== Eif2ak2 (Interferon-induced, double-stranded RNA-activated protein kinase) in Rattus norvegicus ==

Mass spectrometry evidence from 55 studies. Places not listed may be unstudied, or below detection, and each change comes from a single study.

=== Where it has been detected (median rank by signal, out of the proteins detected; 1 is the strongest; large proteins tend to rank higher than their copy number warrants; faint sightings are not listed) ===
- PC12 cells	no. 910 of 3600 (3 studies, 790 to 1400)
- cardiomyocytes	no. 980 of 3500 (2 studies, 910 to 1000)
- INS-1E cells	no. 1700 of 6300 (2 studies, 1200 to 2100)
- INS-1 cells	no. 1500 of 5000 (1 study)
- NR8383 cells	no. 1400 of 3700 (2 studies, 820 to 1900)
- NR8383 macrophages	no. 850 of 1300 (1 study)
- cultured neuronal cells	no. 1900 of 6300 (1 study)
- frontal cortex	no. 2100 of 6700 (1 study)
- RCS cells	no. 1500 of 3400 (1 study)
- INS-1 832/13 cells	no. 1600 of 3200 (1 study)
- primary hepatocytes	no. 1300 of 2200 (1 study)
- spinal cord	no. 2200 of 6000 (2 studies, 2000 to 2500)
- thymus	no. 1800 of 3800 (1 study)
- astrocytes	no. 1800 of 3700 (1 study)
- liver	no. 1800 of 3500 (9 studies, middle half 1800 to 2100)
- lung	no. 2700 of 7600 (2 studies, 2400 to 3000)
- neurointermediate lobe of pituitary	no. 2700 of 7400 (2 studies, 2400 to 2900)
- prostate	no. 2000 of 3900 (1 study)
- spleen	no. 1700 of 2600 (1 study)
- heart	no. 2500 of 5500 (4 studies, 2400 to 3000)
- R28 cells	no. 2200 of 4200 (1 study)
- left ventricle	no. 2600 of 5400 (1 study)
- bone marrow mesenchymal stromal cells	no. 3100 of 7300 (1 study)
- right atrium	no. 2800 of 5700 (1 study)
- left atrium	no. 2800 of 5600 (1 study)
- atrial cardiomyocytes	no. 2500 of 4400 (1 study)
- kidney	no. 3100 of 6500 (2 studies, 2800 to 3500)
- heart left ventricle	no. 2200 of 3300 (1 study)
- right ventricle	no. 2900 of 5300 (1 study)
- hippocampus	no. 3600 of 8000 (3 studies, 3300 to 4200)
- glomerulus	no. 3300 of 6200 (1 study)
- Sertoli cells	no. 2900 of 4400 (1 study)
- kidney tubules	no. 3400 of 5900 (1 study)
- trigeminal ganglion	no. 3200 of 4800 (1 study)
- submandibular gland	no. 3200 of 4700 (1 study)
- heart primordium	no. 4500 of 7200 (1 study)
- primitive heart tube	no. 4800 of 7100 (1 study)

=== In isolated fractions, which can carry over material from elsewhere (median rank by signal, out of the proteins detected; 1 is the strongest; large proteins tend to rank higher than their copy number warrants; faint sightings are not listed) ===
- INS-1E cells, membranes	no. 1600 of 9300 (1 study)
- INS-1E cells, nucleus	no. 2500 of 9300 (1 study)

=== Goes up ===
- 3 days of differentiation vs undifferentiated myoblasts [membrane-enriched fraction of rat L6 myoblast cell line differentiated into myotubes]: 1.3× (n=3)
- 7-day myotubes vs undifferentiated myoblasts [membrane-enriched fraction of rat L6 myoblast cell line differentiated into myotubes]: 1.5× (n=3)
- Tbx18 transduction vs GFP transduction [neonatal rat ventricular myocytes in culture]: 1.7× (n=5)
- ATG5 knockout vs wild type [rat PC12 cells (total cell lysate)]: 2.9× (n=3)

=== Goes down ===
- Rbm20 knockout vs wild type [ventricular heart tissue of 3-week-old rats]: 1.5× (n=8)

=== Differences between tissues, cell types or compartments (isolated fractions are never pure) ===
- defect callus with scaffold vs contralateral bone, diabetic rats, 21 days [femoral bone tissue of rats]: 1.3× higher (n=4)
- cytoplasm vs total lysate [Rattus norvegicus INS-1E cells]: 1.5× lower (n=3)
- lung vs kidney [Rattus norvegicus]: 1.8× higher (n=4)